## Vioprolide A photoaffinity probe (2 µM) pull-down from human Jurkat T-leukemia cells versus DMSO

Vioprolide A is a myxobacterial cyclic peptolide with strong cytotoxicity toward leukemia cells. Living Jurkat cells, a human T-cell acute lymphoblastic leukemia line, received a photo-crosslinkable, alkyne-tagged derivative of the compound or DMSO and were UV-irradiated. Probe-bound proteins were then biotinylated by click chemistry, captured on avidin and measured against the DMSO background.

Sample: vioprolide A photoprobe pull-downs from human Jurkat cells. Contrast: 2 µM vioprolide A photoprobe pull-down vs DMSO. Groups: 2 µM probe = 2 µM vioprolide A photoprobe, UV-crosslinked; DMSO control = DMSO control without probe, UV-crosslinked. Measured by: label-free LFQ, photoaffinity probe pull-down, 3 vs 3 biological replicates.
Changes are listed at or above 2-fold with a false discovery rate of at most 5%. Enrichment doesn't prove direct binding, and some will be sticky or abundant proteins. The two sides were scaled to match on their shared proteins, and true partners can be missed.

Of 2562 proteins tested, 7 were enriched.

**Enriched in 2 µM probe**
CTSD (Cathepsin D): 5.7×, 3/3 agree; CD3E (T-cell surface glycoprotein CD3 epsilon chain): 3.8×, 3/3 agree; PLD3 (5'-3' exonuclease PLD3): 3.6×, 3/3 agree; ZMPSTE24 (CAAX prenyl protease 1 homolog): 3.1×, 3/3 agree; VDAC1 (Non-selective voltage-gated ion channel VDAC1): 2.3×, 3/3 agree; SCCPDH (Saccharopine dehydrogenase-like oxidoreductase): 2.2×, 3/3 agree; HM13 (Signal peptide peptidase): 2.1×, 3/3 agree.

Cathepsin D and PLD3 are lysosomal, while ZMPSTE24, HM13 and SCCPDH are associated with the endoplasmic reticulum and other membranes, VDAC1 lies in the outer mitochondrial membrane and CD3 epsilon is a T-cell receptor subunit. This points to probe labelling concentrated on membranes. None of these proteins is the ribosome-biogenesis factor NOP14 that the study proposes as the target.